Carboxypeptidase (ctsa) in Xenopus tropicalis

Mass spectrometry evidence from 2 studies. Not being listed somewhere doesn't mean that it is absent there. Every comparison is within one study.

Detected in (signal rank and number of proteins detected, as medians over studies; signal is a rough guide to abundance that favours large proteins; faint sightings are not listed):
toe tip with claw | rank 370 of 2100 (1 study)
back skin | rank 610 of 2100 (1 study)
toe tip | rank 910 of 2300 (1 study)
embryo | rank 840 of 1900 (1 study)

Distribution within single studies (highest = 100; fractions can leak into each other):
toe tip with claw 100, back skin 44, toe tip 19

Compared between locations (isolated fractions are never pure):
clawless outer toe tips vs back skin [Xenopus tropicalis]: 2.3-fold lower (n=3)
clawed inner toe tips vs back skin [Xenopus tropicalis]: 2.2-fold higher (n=3)